## BP2652, Exported protein, Bordetella pertussis

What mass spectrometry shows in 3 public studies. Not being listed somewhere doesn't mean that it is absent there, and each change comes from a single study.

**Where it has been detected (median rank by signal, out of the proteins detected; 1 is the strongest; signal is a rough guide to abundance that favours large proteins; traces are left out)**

• cultured cells; rank 640 of 1400 (3 studies, 590 to 660)

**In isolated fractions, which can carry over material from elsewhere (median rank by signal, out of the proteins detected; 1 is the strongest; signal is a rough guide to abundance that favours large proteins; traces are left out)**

• cultured cells, culture medium; rank 140 of 710 (1 study)

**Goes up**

• Bordetella pertussis Tohama I cultured in Steiner-Scholte medium | iron-depleted vs iron-replete medium, wild type | 1.9x (n=4)
• Bordetella pertussis Tohama I cultured in Steiner-Scholte medium | iron-depleted vs iron-replete medium, hfq mutant | 1.6x (n=4)